**PLOD3 – procollagen-lysine 5-dioxygenase in Bos taurus [F1MET0]**

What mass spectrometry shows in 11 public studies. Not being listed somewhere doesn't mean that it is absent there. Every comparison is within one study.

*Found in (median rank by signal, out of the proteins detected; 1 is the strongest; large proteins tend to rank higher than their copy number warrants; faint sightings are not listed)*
  cumulus cells | no. 280 of 2100 (1 study)
  myoblasts | no. 440 of 4800 (1 study)
  yogurt (microbial community with Bos taurus) | no. 200 of 580 (1 study)
  testis | no. 670 of 4400 (1 study)
  corpus luteum | no. 580 of 1700 (1 study)
  endometrial epithelial cells | no. 620 of 1700 (1 study)
  granulosa cells | no. 1100 of 4100 (1 study)
  anterior pituitary | no. 1600 of 3800 (1 study)
  MDBK cells (Bos taurus with Caprine alphaherpesvirus 1) | no. 1500 of 3100 (1 study)
  MDBK cells | no. 1600 of 3100 (1 study)
  arcuate nucleus | no. 2100 of 4300 (1 study)

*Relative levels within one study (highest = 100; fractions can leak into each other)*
  endometrium decellularized extracellular matrix 100, ovarian medulla decellularized extracellular matrix 68, ovarian cortex decellularized extracellular matrix 55, oviduct decellularized extracellular matrix 37

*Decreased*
  estrous cycle day 8-12 vs day 5-7 — corpus luteum of German Fleckvieh dairy cows — 2.2× (n=8)
  conventional differentiation medium vs undifferentiated myoblasts in myoblast medium — primary bovine myoblast lines derived from skeletal muscle and expanded in culture — 1.5× (n=2)

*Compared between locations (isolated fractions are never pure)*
  endometrium vs oviduct — Bos taurus decellularized extracellular matrix — 2.7× higher (n=10)